**GNS (N-acetylglucosamine-6-sulfatase) in Equus caballus**

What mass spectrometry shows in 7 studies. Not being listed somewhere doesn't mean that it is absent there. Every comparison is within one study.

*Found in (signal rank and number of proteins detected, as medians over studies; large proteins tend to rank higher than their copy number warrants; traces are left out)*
myofibroblasts: #270 of 3200 (1 study)
uterine fluid: #150 of 360 (1 study)
yolk sac fluid: #220 of 660 (1 study)
seminal plasma: #220 of 550 (1 study)
superficial digital flexor tendon: #1200 of 4600 (1 study)
common digital extensor tendon: #1200 of 3800 (1 study)
deep digital flexor tendon: #1400 of 3900 (1 study)
articular cartilage: #2000 of 3000 (1 study)
left atrium: #2200 of 3500 (2 studies, 1700 to 2800)
right atrium: #2900 of 4800 (1 study)
left ventricle: #2900 of 4500 (1 study)
right ventricle: #2900 of 4600 (1 study)